1,4-alpha-glucan branching enzyme (GBE1), Gallus gallus [A0A1D5PHJ9]

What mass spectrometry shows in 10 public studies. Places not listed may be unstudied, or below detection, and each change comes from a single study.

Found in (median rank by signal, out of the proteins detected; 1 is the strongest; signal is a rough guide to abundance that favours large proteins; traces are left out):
liver [rank 550 of 3300 (2 studies, 320 to 780)]
breast muscle [rank 580 of 1300 (1 study)]
brain [rank 1900 of 6300 (1 study)]
embryonic fibroblasts [rank 1200 of 2300 (1 study)]
DT40 cells [rank 2200 of 5100 (2 studies, 2000 to 2400)]
bursa of Fabricius (Gallus gallus with Reticuloendotheliosis virus) [rank 2300 of 5600 (1 study)]
chondrogenic micromass culture [rank 3700 of 5900 (1 study)]
midbrain [rank 3800 of 5800 (1 study)]

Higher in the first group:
day 15 vs day 1 of chondrogenic culture [chondrogenic micromass cultures from chicken embryonic limb bud chondroprogenitor cells]: 2.9x (n=3)
day 6 vs day 1 of chondrogenic culture [chondrogenic micromass cultures from chicken embryonic limb bud chondroprogenitor cells]: 1.8x (n=3)